**Lhcb3, Chlorophyll a-b binding protein, chloroplastic in Chlamydomonas reinhardtii**

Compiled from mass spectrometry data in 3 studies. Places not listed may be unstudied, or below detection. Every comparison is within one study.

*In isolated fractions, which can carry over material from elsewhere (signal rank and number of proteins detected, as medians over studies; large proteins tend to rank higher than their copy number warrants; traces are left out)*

  chloroplasts, thylakoid membranes; rank 15 of 380 (1 study)
  thylakoids, BN-PAGE gel region; rank 34 of 820 (1 study)
  cultured cells, thylakoids; rank 67 of 2200 (1 study)
  cultured cells, membranes; rank 210 of 1800 (1 study)

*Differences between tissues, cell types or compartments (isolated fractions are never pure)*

  low-density membrane vs thylakoid membrane — chloroplast membrane fractions from Chlamydomonas reinhardtii cells — 350-fold lower (n=2)